# VIT_11s0118g00590 (Transmembrane protein) in Vitis vinifera

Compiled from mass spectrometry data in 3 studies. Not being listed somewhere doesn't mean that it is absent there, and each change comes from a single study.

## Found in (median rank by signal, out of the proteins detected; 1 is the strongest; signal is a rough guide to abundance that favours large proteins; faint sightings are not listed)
- berry skin; no. 530 of 1000 (1 study)
- berry skin (Vitis vinifera with Vitis berlandieri with Vitis riparia); no. 580 of 1000 (1 study)
- leaf petiole; no. 1200 of 3900 (1 study)
- leaf petiole (Vitis vinifera with Grapevine red blotch virus); no. 1900 of 4000 (1 study)

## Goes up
- veraison vs pre-veraison — berry mesocarp of Niagara Rosada grapevine — 3.3-fold (n=3)
- post-veraison vs pre-veraison — berry mesocarp of Niagara Rosada grapevine — 7.2-fold (n=3)
- post-veraison vs veraison — berry mesocarp of Niagara Rosada grapevine — 1.9-fold (n=3)